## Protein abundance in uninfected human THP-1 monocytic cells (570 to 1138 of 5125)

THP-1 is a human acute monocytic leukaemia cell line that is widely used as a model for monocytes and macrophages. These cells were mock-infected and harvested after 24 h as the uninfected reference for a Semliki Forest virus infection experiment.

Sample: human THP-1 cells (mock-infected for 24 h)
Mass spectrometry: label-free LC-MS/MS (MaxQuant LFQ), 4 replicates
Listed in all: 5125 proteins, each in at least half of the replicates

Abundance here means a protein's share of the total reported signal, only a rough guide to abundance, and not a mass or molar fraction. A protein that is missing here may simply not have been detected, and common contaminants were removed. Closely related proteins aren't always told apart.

Gene,Description,Share (ppm)
SNRPD3,Small nuclear ribonucleoprotein Sm D3,380
CORO1B,Coronin-1B,380
HDAC2,Histone deacetylase 2,380
SRRT,Serrate RNA effector molecule homolog,380
ESYT1,Extended synaptotagmin-1,380
RUVBL1,RuvB-like 1,380
EPB41L2,Band 4.1-like protein 2,380
ACAT2,"Acetyl-CoA acetyltransferase, cytosolic",370
PSMB2,Proteasome subunit beta type-2,370
DOCK8,Dedicator of cytokinesis protein 8,370
SMC1A,Structural maintenance of chromosomes protein 1A,370
HNRNPUL1,Heterogeneous nuclear ribonucleoprotein U-like protein 1,370
NAP1L4,Nucleosome assembly protein 1-like 4,370
SLC25A3,Solute carrier family 25 member 3,370
ATP2A2,Sarcoplasmic/endoplasmic reticulum calcium ATPase 2,370
SLC25A1,"Tricarboxylate transport protein, mitochondrial",370
FEN1,Flap endonuclease 1,370
SQOR,"Sulfide:quinone oxidoreductase, mitochondrial",370
PSMC1,26S proteasome regulatory subunit 4,360
HCFC1,Host cell factor 1,360
CDC5L,Cell division cycle 5-like protein,360
RPS26/RPS26P11,Small ribosomal subunit protein eS26,360
UGGT1,UDP-glucose:glycoprotein glucosyltransferase 1,360
IDH1,Isocitrate dehydrogenase [NADP] cytoplasmic,360
NARS1,"Asparagine--tRNA ligase, cytoplasmic",360
STXBP2,Syntaxin-binding protein 2,360
PRRC2C,Protein PRRC2C,360
EIF5B,Eukaryotic translation initiation factor 5B,360
RAB11B,Ras-related protein Rab-11B,360
CBX3,Chromobox protein homolog 3,350
SRP14,Signal recognition particle 14 kDa protein,350
PHB2,Prohibitin-2,350
EEF1A2,Elongation factor 1-alpha 2,350
NAP1L1,Nucleosome assembly protein 1-like 1,350
PPM1G,Protein phosphatase 1G,350
GPX1,Glutathione peroxidase 1,350
PDS5A,Sister chromatid cohesion protein PDS5 homolog A,350
FBL,rRNA 2'-O-methyltransferase fibrillarin,350
UGP2,UTP--glucose-1-phosphate uridylyltransferase,340
PSMD13,26S proteasome non-ATPase regulatory subunit 13,340
ATP5MG,"ATP synthase F(0) complex subunit g, mitochondrial",340
ACIN1,Apoptotic chromatin condensation inducer in the nucleus,340
NPEPPS,Puromycin-sensitive aminopeptidase,340
LARP1,La-related protein 1,340
ARL8B,ADP-ribosylation factor-like protein 8B,340
NAPA,Alpha-soluble NSF attachment protein,340
PSMC6,26S proteasome regulatory subunit 10B,340
ATL3,Atlastin-3,340
LMAN2,Vesicular integral-membrane protein VIP36,340
LYZ,Lysozyme C,340
EIF4B,Eukaryotic translation initiation factor 4B,340
SLC3A2,Amino acid transporter heavy chain SLC3A2,340
DNAJA1,DnaJ homolog subfamily A member 1,340
BUB3,Mitotic checkpoint protein BUB3,340
DDOST,Dolichyl-diphosphooligosaccharide--protein glycosyltransferase 48 kDa subunit,340
SNU13,NHP2-like protein 1,340
ANXA11,Annexin A11,340
PSMB8,Proteasome subunit beta type-8,340
RPS24,Small ribosomal subunit protein eS24,340
OTUB1,Ubiquitin thioesterase OTUB1,330
PSMB3,Proteasome subunit beta type-3,330
HARS1,"Histidine--tRNA ligase, cytoplasmic",330
DBNL,Drebrin-like protein,330
THRAP3,Thyroid hormone receptor-associated protein 3,330
RBM25,RNA-binding protein 25,330
HNRNPDL,Heterogeneous nuclear ribonucleoprotein D-like,330
PSMD12,26S proteasome non-ATPase regulatory subunit 12,330
MNDA,Myeloid cell nuclear differentiation antigen,330
BTF3,Transcription factor BTF3,320
TXNRD1,"Thioredoxin reductase 1, cytoplasmic",320
SERPINH1,Serpin H1,320
RPL28,Large ribosomal subunit protein eL28,320
SRSF6,Serine/arginine-rich splicing factor 6,320
CNN2,Calponin-2,320
PTPRC,Receptor-type tyrosine-protein phosphatase C,320
MICAL1,[F-actin]-monooxygenase MICAL1,320
SF1,Splicing factor 1,320
COLGALT1,Procollagen galactosyltransferase 1,320
CAPNS1,Calpain small subunit 1,320
STAM2,Signal transducing adapter molecule 2,320
HNRNPUL2,Heterogeneous nuclear ribonucleoprotein U-like protein 2,310
GOT2,"Aspartate aminotransferase, mitochondrial",310
ETFB,Electron transfer flavoprotein subunit beta,310
GSR,"Glutathione reductase, mitochondrial",310
TPM4,Tropomyosin alpha-4 chain,310
STK10,Serine/threonine-protein kinase 10,310
AKR7A2,Aflatoxin B1 aldehyde reductase member 2,310
HSD17B12,Very-long-chain 3-oxoacyl-CoA reductase,310
NUP210,Nuclear pore membrane glycoprotein 210,310
UBE2V2,Ubiquitin-conjugating enzyme E2 variant 2,310
UBR4,E3 ubiquitin-protein ligase UBR4,310
GFPT1,Glutamine--fructose-6-phosphate aminotransferase [isomerizing] 1,310
ATXN2L,Ataxin-2-like protein,310
U2AF1,Splicing factor U2AF 35 kDa subunit,310
TTLL12,Tubulin--tyrosine ligase-like protein 12,310
UBE2I,SUMO-conjugating enzyme UBC9,310
ARF1/ARF3,ADP-ribosylation factor 1,310
PSMC3,26S proteasome regulatory subunit 6A,310
EIF4G2,Eukaryotic translation initiation factor 4 gamma 2,310
MYO1F,Unconventional myosin-If,310
SNX2,Sorting nexin-2,310
CYB5R3,NADH-cytochrome b5 reductase 3,310
CELF2,CUGBP Elav-like family member 2,310
TCERG1,Transcription elongation regulator 1,310
PECAM1,Platelet endothelial cell adhesion molecule,310
TAF15,TATA-binding protein-associated factor 2N,310
TPD52L2,Tumor protein D54,310
ECH1,"Delta(3,5)-Delta(2,4)-dienoyl-CoA isomerase, mitochondrial",300
SMAP2,Stromal membrane-associated protein 2,300
HAT1,Histone acetyltransferase type B catalytic subunit,300
LMNB2,Lamin-B2,300
ADSL,Adenylosuccinate lyase,300
TRA2B,Transformer-2 protein homolog beta,300
MARS1,"Methionine--tRNA ligase, cytoplasmic",300
AIFM1,"Apoptosis-inducing factor 1, mitochondrial",300
DNAJC7,DnaJ homolog subfamily C member 7,300
PSMA4,Proteasome subunit alpha type-4,300
RPA1,Replication protein A 70 kDa DNA-binding subunit,300
PFKL,"ATP-dependent 6-phosphofructokinase, liver type",300
PRPS1,Ribose-phosphate pyrophosphokinase 1,300
SRP72,Signal recognition particle subunit SRP72,300
GNB1,Guanine nucleotide-binding protein G(I)/G(S)/G(T) subunit beta-1,300
MTREX,Exosome RNA helicase MTR4,300
PSMD7,26S proteasome non-ATPase regulatory subunit 7,300
ERLIN2,Erlin-2,300
MTDH,Protein LYRIC,290
ESD,S-formylglutathione hydrolase,290
RPS28,Small ribosomal subunit protein eS28,290
SRPRA,Signal recognition particle receptor subunit alpha,290
NDUFS1,"NADH-ubiquinone oxidoreductase 75 kDa subunit, mitochondrial",290
CKAP5,Cytoskeleton-associated protein 5,290
RAP1B/RAP1BL,Ras-related protein Rap-1b,290
ANP32B,Acidic leucine-rich nuclear phosphoprotein 32 family member B,290
PSMA2,Proteasome subunit alpha type-2,290
SEC63,Translocation protein SEC63 homolog,290
PPIE,Peptidyl-prolyl cis-trans isomerase E,290
TMEM63A,Mechanosensitive cation channel TMEM63A,290
DTYMK,Thymidylate kinase,290
PDHA1,"Pyruvate dehydrogenase E1 component subunit alpha, somatic form, mitochondrial",290
LGALS9,Galectin-9,280
RHOG,Rho-related GTP-binding protein RhoG,280
PRPF3,U4/U6 small nuclear ribonucleoprotein Prp3,280
SRP9,Signal recognition particle 9 kDa protein,280
MAPK1,Mitogen-activated protein kinase 1,280
ACADM,"Medium-chain specific acyl-CoA dehydrogenase, mitochondrial",280
DAZAP1,DAZ-associated protein 1,280
UBA6,Ubiquitin-like modifier-activating enzyme 6,280
SEPTIN2,Septin-2,280
SMC3,Structural maintenance of chromosomes protein 3,280
PSMD6,26S proteasome non-ATPase regulatory subunit 6,280
SERPINB1,Leukocyte elastase inhibitor,280
ZC3HAV1,Zinc finger CCCH-type antiviral protein 1,280
RCC1,Regulator of chromosome condensation,280
XPNPEP1,Xaa-Pro aminopeptidase 1,270
CLINT1,Clathrin interactor 1,270
PRKCD,Protein kinase C delta type,270
COMT,Catechol O-methyltransferase,270
OGDH,2-oxoglutarate dehydrogenase complex component E1,270
AP3B1,AP-3 complex subunit beta-1,270
PCM1,Pericentriolar material 1 protein,270
IGF2BP2,Insulin-like growth factor 2 mRNA-binding protein 2,270
SUGT1,Protein SGT1 homolog,270
NUP93,Nuclear pore complex protein Nup93,270
NOP58,Nucleolar protein 58,270
GALK1,Galactokinase,270
FDPS,Farnesyl pyrophosphate synthase,270
DOCK2,Dedicator of cytokinesis protein 2,270
CYCS,Cytochrome c,270
SMC2,Structural maintenance of chromosomes protein 2,270
EIF2A,Eukaryotic translation initiation factor 2A,270
GLOD4,Glyoxalase domain-containing protein 4,270
GRK2,Beta-adrenergic receptor kinase 1,270
PNN,Pinin,270
SF3A3,Splicing factor 3A subunit 3,270
XRN2,5'-3' exoribonuclease 2,270
SRP68,Signal recognition particle subunit SRP68,260
PPIF,"Peptidyl-prolyl cis-trans isomerase F, mitochondrial",260
PSPC1,Paraspeckle component 1,260
MYBBP1A,Myb-binding protein 1A,260
DEK,Protein DEK,260
UBE2L3/UBE2L5,Ubiquitin-conjugating enzyme E2 L3,260
DKC1,H/ACA ribonucleoprotein complex subunit DKC1,260
CBX5,Chromobox protein homolog 5,260
ARHGAP45,Rho GTPase-activating protein 45,260
MAP4,Microtubule-associated protein 4,260
NOLC1,Nucleolar and coiled-body phosphoprotein 1,260
RALY,RNA-binding protein Raly,260
RPL38,Large ribosomal subunit protein eL38,260
ACSL4,Long-chain-fatty-acid--CoA ligase 4,260
BCLAF1,Bcl-2-associated transcription factor 1,260
RPL35A,Large ribosomal subunit protein eL33,260
SUCLG1,"Succinate--CoA ligase [ADP/GDP-forming] subunit alpha, mitochondrial",260
HADH,"Hydroxyacyl-coenzyme A dehydrogenase, mitochondrial",260
AIMP1,Aminoacyl tRNA synthase complex-interacting multifunctional protein 1,260
SEC22B,Vesicle-trafficking protein SEC22b,260
SPTAN1,"Spectrin alpha chain, non-erythrocytic 1",260
API5,Apoptosis inhibitor 5,260
PTPRF,Receptor-type tyrosine-protein phosphatase F,260
EIF1/EIF1B,Eukaryotic translation initiation factor 1,260
RPS6KA1,Ribosomal protein S6 kinase alpha-1,260
AKR1A1,Aldo-keto reductase family 1 member A1,260
VAPA,Vesicle-associated membrane protein-associated protein A,260
ATP5PD,"ATP synthase peripheral stalk subunit d, mitochondrial",260
AP2A1,AP-2 complex subunit alpha-1,260
TFRC,Transferrin receptor protein 1,250
UBAP2L,Ubiquitin-associated protein 2-like,250
MTPN,Myotrophin,250
TARDBP,TAR DNA-binding protein 43,250
ABRACL,Costars family protein ABRACL,250
MAP2K1,Dual specificity mitogen-activated protein kinase kinase 1,250
AHSA1,Activator of 90 kDa heat shock protein ATPase homolog 1,250
FKBP4,Peptidyl-prolyl cis-trans isomerase FKBP4,250
DDX18,ATP-dependent RNA helicase DDX18,250
HPRT1,Hypoxanthine-guanine phosphoribosyltransferase,250
COPE,Coatomer subunit epsilon,250
TCOF1,Treacle protein,250
CPSF6,Cleavage and polyadenylation specificity factor subunit 6,250
CAPN2,Calpain-2 catalytic subunit,250
NOP2,28S rRNA (cytosine(4447)-C(5))-methyltransferase,250
TOR1AIP1,Torsin-1A-interacting protein 1,250
SNX3,Sorting nexin-3,250
CPT2,"Carnitine O-palmitoyltransferase 2, mitochondrial",250
GPD2,"Glycerol-3-phosphate dehydrogenase, mitochondrial",250
BAZ1A,Bromodomain adjacent to zinc finger domain protein 1A,250
DNM1L,Dynamin-1-like protein,250
UHRF1,E3 ubiquitin-protein ligase UHRF1,250
SEC31A,Protein transport protein Sec31A,250
B2M,Beta-2-microglobulin,250
SLC25A5,ADP/ATP translocase 2,250
SARNP,SAP domain-containing ribonucleoprotein,250
PDHB,"Pyruvate dehydrogenase E1 component subunit beta, mitochondrial",250
UQCRFS1/UQCRFS1P1,"Cytochrome b-c1 complex subunit Rieske, mitochondrial",250
CNBP,CCHC-type zinc finger nucleic acid binding protein,250
STRAP,Serine-threonine kinase receptor-associated protein,240
AIMP2,Aminoacyl tRNA synthase complex-interacting multifunctional protein 2,240
JPT1,Jupiter microtubule associated homolog 1,240
CNOT1,CCR4-NOT transcription complex subunit 1,240
RNASET2,Ribonuclease T2,240
PSME3,Proteasome activator complex subunit 3,240
TXNDC12,Thioredoxin domain-containing protein 12,240
FMC1/LUC7L2,Protein FMC1 homolog,240
BZW2,eIF5-mimic protein 1,240
SRM,Spermidine synthase,240
CORO1C,Coronin-1C,240
DPP3,Dipeptidyl peptidase 3,240
LRRC47,Leucine-rich repeat-containing protein 47,240
VAT1,Synaptic vesicle membrane protein VAT-1 homolog,240
COX5B,"Cytochrome c oxidase subunit 5B, mitochondrial",240
SEPTIN7,Septin-7,240
SULT1A1/SULT1A2,Sulfotransferase 1A1,240
CAPN1,Calpain-1 catalytic subunit,240
FAU,Ubiquitin-like FUBI-ribosomal protein eS30 fusion protein,240
UFC1,Ubiquitin-fold modifier-conjugating enzyme 1,240
EIF3K,Eukaryotic translation initiation factor 3 subunit K,240
PRMT5,Protein arginine N-methyltransferase 5,240
SMCHD1,Structural maintenance of chromosomes flexible hinge domain-containing protein 1,230
MYO18A,Unconventional myosin-XVIIIa,230
MAGOHB,Protein mago nashi homolog 2,230
AGPS,"Alkyldihydroxyacetonephosphate synthase, peroxisomal",230
NUTF2,Nuclear transport factor 2,230
FTL,Ferritin light chain,230
ELOB,Elongin-B,230
GNAI3,Guanine nucleotide-binding protein G(i) subunit alpha-3,230
PRKAR2A,cAMP-dependent protein kinase type II-alpha regulatory subunit,230
SYK,Tyrosine-protein kinase SYK,230
ESYT2,Extended synaptotagmin-2,230
BRIX1,Ribosome biogenesis protein BRX1 homolog,230
MVP,Major vault protein,230
DNAJA2,DnaJ homolog subfamily A member 2,230
SKP1,S-phase kinase-associated protein 1,230
SRSF9,Serine/arginine-rich splicing factor 9,230
STAT1,Signal transducer and activator of transcription 1-alpha/beta,230
ARHGEF1,Rho guanine nucleotide exchange factor 1,230
RAB14,Ras-related protein Rab-14,230
USP5,Ubiquitin carboxyl-terminal hydrolase 5,220
NCAPD2,Condensin complex subunit 1,220
IARS2,"Isoleucine--tRNA ligase, mitochondrial",220
CAB39,Calcium-binding protein 39,220
DDX19A,ATP-dependent RNA helicase DDX19A,220
MEF2D,Myocyte-specific enhancer factor 2D,220
CORO7,Coronin-7,220
SAE1,SUMO-activating enzyme subunit 1,220
SLIRP,"SRA stem-loop-interacting RNA-binding protein, mitochondrial",220
PLEK,Pleckstrin,220
PGAM5,"Serine/threonine-protein phosphatase PGAM5, mitochondrial",220
CHCHD3,MICOS complex subunit MIC19,220
SEC24C,Protein transport protein Sec24C,220
DDX42,ATP-dependent RNA helicase DDX42,220
MAT2B,Methionine adenosyltransferase 2 subunit beta,220
PSMD8,26S proteasome non-ATPase regulatory subunit 8,220
EIF6,Eukaryotic translation initiation factor 6,220
MBNL1/MBNL2,Muscleblind-like protein 1,220
SON,Protein SON,220
ALDH18A1,Delta-1-pyrroline-5-carboxylate synthase,220
PSMD4,26S proteasome non-ATPase regulatory subunit 4,220
CDC37,Hsp90 co-chaperone Cdc37,220
PAFAH1B1,Platelet-activating factor acetylhydrolase IB subunit beta,220
RBM39,RNA-binding protein 39,220
PLCG2,"1-phosphatidylinositol 4,5-bisphosphate phosphodiesterase gamma-2",220
VPS26A,Vacuolar protein sorting-associated protein 26A,220
FAM120A,Constitutive coactivator of PPAR-gamma-like protein 1,220
PPP2R2A,Serine/threonine-protein phosphatase 2A 55 kDa regulatory subunit B alpha isoform,210
USP7,Ubiquitin carboxyl-terminal hydrolase 7,210
RAB5C,Ras-related protein Rab-5C,210
SNRPB2,U2 small nuclear ribonucleoprotein B'',210
EIF3G,Eukaryotic translation initiation factor 3 subunit G,210
SH3BGRL,Adapter SH3BGRL,210
P3H1,Prolyl 3-hydroxylase 1,210
ADK,Adenosine kinase,210
BZW1,eIF5-mimic protein 2,210
RAB1A,Ras-related protein Rab-1A,210
NUP50,Nuclear pore complex protein Nup50,210
FLII,Protein flightless-1 homolog,210
FARSA,Phenylalanine--tRNA ligase alpha subunit,210
AKR1B1,Aldo-keto reductase family 1 member B1,210
NUDT21,Cleavage and polyadenylation specificity factor subunit 5,210
BTK,Tyrosine-protein kinase BTK,210
VPS29,Vacuolar protein sorting-associated protein 29,210
SPTBN1,"Spectrin beta chain, non-erythrocytic 1",210
SDHB,"Succinate dehydrogenase [ubiquinone] iron-sulfur subunit, mitochondrial",210
CNP,"2',3'-cyclic-nucleotide 3'-phosphodiesterase",210
PDLIM1,PDZ and LIM domain protein 1,210
TECR,Very-long-chain enoyl-CoA reductase,210
BID,BH3-interacting domain death agonist,210
ALDOC,Fructose-bisphosphate aldolase C,210
PPCS,Phosphopantothenate--cysteine ligase,210
GRPEL1,"GrpE protein homolog 1, mitochondrial",210
GSTM1,Glutathione S-transferase Mu 1,210
SEPTIN11,Septin-11,210
ALDH2,"Aldehyde dehydrogenase, mitochondrial",210
NUP98,Nuclear pore complex protein Nup98-Nup96,210
EIF3H,Eukaryotic translation initiation factor 3 subunit H,200
WDFY1,WD repeat and FYVE domain-containing protein 1,200
PDCD6,Programmed cell death protein 6,200
CIAPIN1,Anamorsin,200
NAXE,NAD(P)H-hydrate epimerase,200
ELOC,Elongin-C,200
NDUFS2,"NADH dehydrogenase [ubiquinone] iron-sulfur protein 2, mitochondrial",200
TXNDC5,Thioredoxin domain-containing protein 5,200
SUMO2,Small ubiquitin-related modifier 2,200
PREP,Prolyl endopeptidase,200
RPL37A,Large ribosomal subunit protein eL43,200
ZNF207,BUB3-interacting and GLEBS motif-containing protein ZNF207,200
EDF1,Endothelial differentiation-related factor 1,200
DCPS,m7GpppX diphosphatase,200
PDCD11,Protein RRP5 homolog,200
DLST,"Dihydrolipoyllysine-residue succinyltransferase component of 2-oxoglutarate dehydrogenase complex, mitochondrial",200
PCMT1,Protein-L-isoaspartate(D-aspartate) O-methyltransferase,200
CLUH,Clustered mitochondria protein homolog,200
ACAD9,"Complex I assembly factor ACAD9, mitochondrial",200
ENSA,Alpha-endosulfine,200
LASP1,LIM and SH3 domain protein 1,200
TCEA1,Transcription elongation factor A protein 1,200
NAT10,RNA cytidine acetyltransferase,200
CRIP1,Cysteine-rich protein 1,200
TOP2B,DNA topoisomerase 2-beta,200
GGH,Gamma-glutamyl hydrolase,200
CYFIP1,Cytoplasmic FMR1-interacting protein 1,200
RPL34,Large ribosomal subunit protein eL34,200
CNPY3,Protein canopy homolog 3,200
CCAR1,Cell division cycle and apoptosis regulator protein 1,200
UBE2M,NEDD8-conjugating enzyme Ubc12,200
SH3BGRL3,SH3 domain-binding glutamic acid-rich-like protein 3,190
SRSF10,Serine/arginine-rich splicing factor 10,190
TOMM70,Mitochondrial import receptor subunit TOM70,190
USP14,Ubiquitin carboxyl-terminal hydrolase 14,190
BCAP31,B-cell receptor-associated protein 31,190
SAR1A,Small COPII coat GTPase SAR1A,190
COPS2,COP9 signalosome complex subunit 2,190
TXNL1,Thioredoxin-like protein 1,190
RUFY1,RUN and FYVE domain-containing protein 1,190
TRIP13,Pachytene checkpoint protein 2 homolog,190
HMGCS1,"Hydroxymethylglutaryl-CoA synthase, cytoplasmic",190
FUBP3,Far upstream element-binding protein 3,190
SSBP1,"Single-stranded DNA-binding protein, mitochondrial",190
FKBP3,Peptidyl-prolyl cis-trans isomerase FKBP3,190
SNRPA1,U2 small nuclear ribonucleoprotein A',190
RAB2A,Ras-related protein Rab-2A,190
GBE1,"1,4-alpha-glucan-branching enzyme",190
POP1,Ribonucleases P/MRP protein subunit POP1,190
VPS4B,Vacuolar protein sorting-associated protein 4B,190
SNRPA,U1 small nuclear ribonucleoprotein A,190
EIF3J,Eukaryotic translation initiation factor 3 subunit J,190
ATXN10,Ataxin-10,190
SFXN3,Sideroflexin-3,190
EDC4,Enhancer of mRNA-decapping protein 4,190
UQCRH/UQCRHL,"Cytochrome b-c1 complex subunit 6, mitochondrial",190
RTRAF,"RNA transcription, translation and transport factor protein",190
NUP205,Nuclear pore complex protein Nup205,190
SMARCC2,SWI/SNF complex subunit SMARCC2,190
LSM2,U6 snRNA-associated Sm-like protein LSm2,190
GEMIN5,Gem-associated protein 5,190
PPP5C,Serine/threonine-protein phosphatase 5,190
LETM1,Mitochondrial proton/calcium exchanger protein,190
SRPK1,SRSF protein kinase 1,190
FXR1,RNA-binding protein FXR1,190
GSTK1,Glutathione S-transferase kappa 1,190
AK1,Adenylate kinase isoenzyme 1,190
PSMD14,26S proteasome non-ATPase regulatory subunit 14,190
DDX39A,ATP-dependent RNA helicase DDX39A,190
HNRNPH3,Heterogeneous nuclear ribonucleoprotein H3,180
SUPT6H,Transcription elongation factor SPT6,180
ACTL6A,Actin-like protein 6A,180
DNAJB1,DnaJ homolog subfamily B member 1,180
RBM8A,RNA-binding protein 8A,180
POLR2B,DNA-directed RNA polymerase II subunit RPB2,180
SFXN1,Sideroflexin-1,180
PSMB4,Proteasome subunit beta type-4,180
HMGB3,High mobility group protein B3,180
SEC23B,Protein transport protein Sec23B,180
PSIP1,PC4 and SFRS1-interacting protein,180
ADSS2,Adenylosuccinate synthetase isozyme 2,180
KDM1A,Lysine-specific histone demethylase 1A,180
VASP,Vasodilator-stimulated phosphoprotein,180
SORD,Sorbitol dehydrogenase,180
NAA10,N-alpha-acetyltransferase 10,180
NUDT4B/NUDT4/NUDT11/…,Diphosphoinositol polyphosphate phosphohydrolase NUDT4B,180
ABCF1,ATP-binding cassette sub-family F member 1,180
PDS5B,Sister chromatid cohesion protein PDS5 homolog B,180
RNASEH2A,Ribonuclease H2 subunit A,180
NUP214,Nuclear pore complex protein Nup214,180
HLA-A,"HLA class I histocompatibility antigen, A alpha chain",180
MRTO4,mRNA turnover protein 4 homolog,180
RAD50,DNA repair protein RAD50,180
ALDH16A1,Aldehyde dehydrogenase family 16 member A1,180
GRHPR,Glyoxylate reductase/hydroxypyruvate reductase,180
CLTA,Clathrin light chain A,180
NAPRT,Nicotinate phosphoribosyltransferase,180
CUL1,Cullin-1,180
RLF,Zinc finger protein Rlf,180
HEXB,Beta-hexosaminidase subunit beta,180
SNRNP40,U5 small nuclear ribonucleoprotein 40 kDa protein,180
PTK2B,Protein-tyrosine kinase 2-beta,180
SNRPF,Small nuclear ribonucleoprotein F,180
DCTN2,Dynactin subunit 2,180
OAT,"Ornithine aminotransferase, mitochondrial",180
KTN1,Kinectin,180
CHORDC1,Cysteine and histidine-rich domain-containing protein 1,170
POLD1,DNA polymerase delta catalytic subunit,170
XPO5,Exportin-5,170
CLASP2,CLIP-associating protein 2,170
RAC1/RAC3,Ras-related C3 botulinum toxin substrate 1,170
PDLIM7,PDZ and LIM domain protein 7,170
EHD1,EH domain-containing protein 1,170
ATP6V1E1,V-type proton ATPase subunit E 1,170
APEH,Acylamino-acid-releasing enzyme,170
SF3A2,Splicing factor 3A subunit 2,170
SLTM,SAFB-like transcription modulator,170
EIF4E,Eukaryotic translation initiation factor 4E,170
CTSG,Cathepsin G,170
RPS29,Small ribosomal subunit protein uS14,170
MLEC,Malectin,170
BTF3L4,Transcription factor BTF3 homolog 4,170
MSH6,DNA mismatch repair protein Msh6,170
SLC25A24,Mitochondrial adenyl nucleotide antiporter SLC25A24,170
RTN3,Reticulon-3,170
GRN,Progranulin,170
PHPT1,14 kDa phosphohistidine phosphatase,170
CDK6,Cyclin-dependent kinase 6,170
RBM15,RNA-binding protein 15,170
ME2,"NAD-dependent malic enzyme, mitochondrial",170
CSNK2A1/CSNK2A3,Casein kinase II subunit alpha,170
NDUFA6,NADH dehydrogenase [ubiquinone] 1 alpha subcomplex subunit 6,170
RBM4,RNA-binding protein 4,170
RAB10,Ras-related protein Rab-10,170
CBL,E3 ubiquitin-protein ligase CBL,170
CDK11B,Cyclin-dependent kinase 11B,170
PRRC2A,Protein PRRC2A,170
BPNT1,"3'(2'),5'-bisphosphate nucleotidase 1",170
KDM3B,Lysine-specific demethylase 3B,170
CYC1,"Cytochrome c1, heme protein, mitochondrial",170
ATP5F1D,"ATP synthase F(1) complex subunit delta, mitochondrial",170
SMARCA4,SWI/SNF-related matrix-associated actin-dependent regulator of chromatin subfamily A member 4,170
RRP12,RRP12-like protein,170
COQ6,"Ubiquinone biosynthesis monooxygenase COQ6, mitochondrial",170
OXCT1,"Succinyl-CoA:3-ketoacid coenzyme A transferase 1, mitochondrial",170
CNDP2,Cytosolic non-specific dipeptidase,170
IDH3B,"Isocitrate dehydrogenase [NAD] subunit beta, mitochondrial",170
RPL36AL,Ribosomal protein eL42-like,170
DRG1,Developmentally-regulated GTP-binding protein 1,170
PRPF6,Pre-mRNA-processing factor 6,170
NOMO2/NOMO3,BOS complex subunit NOMO2,170
NANS,N-acetylneuraminate-9-phosphate synthase,170
SUPT5H,Transcription elongation factor SPT5,170
MSH2,DNA mismatch repair protein Msh2,170
UMPS,Uridine 5'-monophosphate synthase,170
TMED10,Transmembrane emp24 domain-containing protein 10,160
PYGB,"Glycogen phosphorylase, brain form",160
PLAA,Phospholipase A-2-activating protein,160
DNAJC8,DnaJ homolog subfamily C member 8,160
PSMB7,Proteasome subunit beta type-7,160
EPHX1,Epoxide hydrolase 1,160
CCDC47,PAT complex subunit CCDC47,160
GATAD2A,Transcriptional repressor p66-alpha,160
UCHL5,Ubiquitin carboxyl-terminal hydrolase isozyme L5,160
PRPF40A,Pre-mRNA-processing factor 40 homolog A,160
PNPT1,"Polyribonucleotide nucleotidyltransferase 1, mitochondrial",160
ARFGEF1,Brefeldin A-inhibited guanine nucleotide-exchange protein 1,160
LMAN1,Protein ERGIC-53,160
KYNU,Kynureninase,160
CSRP1,Cysteine and glycine-rich protein 1,160
RAB3GAP2,Rab3 GTPase-activating protein non-catalytic subunit,160
EXOSC10,Exosome complex component 10,160
ABCF2,ATP-binding cassette sub-family F member 2,160
CDV3,Protein CDV3 homolog,160
IDH3A,"Isocitrate dehydrogenase [NAD] subunit alpha, mitochondrial",160
LSM3,U6 snRNA-associated Sm-like protein LSm3,160
RAVER1,Ribonucleoprotein PTB-binding 1,160
VPS13C,Intermembrane lipid transfer protein VPS13C,160
PPP2CA,Serine/threonine-protein phosphatase 2A catalytic subunit alpha isoform,160
DCTN1,Dynactin subunit 1,160
SLC4A2,Anion exchange protein 2,160
SYMPK,Symplekin,160
CCDC158,Coiled-coil domain-containing protein 158,160
EIF1AY,"Eukaryotic translation initiation factor 1A, Y-chromosomal",160
SRPRB,Signal recognition particle receptor subunit beta,160
LACTB2,Endoribonuclease LACTB2,150
DNPH1,5-hydroxymethyl-dUMP N-hydrolase,150
NDUFB10,NADH dehydrogenase [ubiquinone] 1 beta subcomplex subunit 10,150
STAT3,Signal transducer and activator of transcription 3,150
ERAP1,Endoplasmic reticulum aminopeptidase 1,150
BSG,Basigin,150
ZFR,Zinc finger RNA-binding protein,150
NMT1,Glycylpeptide N-tetradecanoyltransferase 1,150
ACSL3,Fatty acid CoA ligase Acsl3,150
EIF5,Eukaryotic translation initiation factor 5,150
DYNC1LI1,Cytoplasmic dynein 1 light intermediate chain 1,150
XPO7,Exportin-7,150
SRRM1,Serine/arginine repetitive matrix protein 1,150
SACM1L,Phosphatidylinositol-3-phosphatase SAC1,150
NUP133,Nuclear pore complex protein Nup133,150
LYN,Tyrosine-protein kinase Lyn,150
PYCR2,Pyrroline-5-carboxylate reductase 2,150
PLXNA1,Plexin-A1,150
PSMB6,Proteasome subunit beta type-6,150
AP3D1,AP-3 complex subunit delta-1,150
MT-CO2,Cytochrome c oxidase subunit 2,150
CPNE1,Copine-1,150
UBQLN1,Ubiquilin-1,150
TBL1XR1,F-box-like/WD repeat-containing protein TBL1XR1,150
DIS3,Exosome complex exonuclease RRP44,150
GPS1,COP9 signalosome complex subunit 1,150
SUCLG2,"Succinate--CoA ligase [GDP-forming] subunit beta, mitochondrial",150
ARHGEF6,Rho guanine nucleotide exchange factor 6,150
OSTF1,Osteoclast-stimulating factor 1,150
RNASE2,Non-secretory ribonuclease,150
ATP5PF,"ATP synthase peripheral stalk subunit F6, mitochondrial",150
AP1G1,AP-1 complex subunit gamma-1,150
POLR2A,DNA-directed RNA polymerase II subunit RPB1,150
PLRG1,Pleiotropic regulator 1,150
FKBP5,Peptidyl-prolyl cis-trans isomerase FKBP5,150
TMX1,Thioredoxin-related transmembrane protein 1,150
ATP1B3,Sodium/potassium-transporting ATPase subunit beta-3,150
CAMK2D,Calcium/calmodulin-dependent protein kinase type II subunit delta,150
RPS4Y1,"Small ribosomal subunit protein eS4, Y isoform 1",150
PGP,Glycerol-3-phosphate phosphatase,150
SRI,Sorcin,150
KLC1,Kinesin light chain 1,150
CTSD,Cathepsin D,150
COPS4,COP9 signalosome complex subunit 4,150
NEMF,Ribosome quality control complex subunit NEMF,150
SEC16A,Protein transport protein Sec16A,150
ACOT7,Cytosolic acyl coenzyme A thioester hydrolase,150
H2AC21,Histone H2A type 2-B,150
NUDT5,ADP-sugar pyrophosphatase,150
HEATR1,HEAT repeat-containing protein 1,140
PMPCB,Mitochondrial-processing peptidase subunit beta,140
SAFB,Scaffold attachment factor B1,140
MAPK14,Mitogen-activated protein kinase 14,140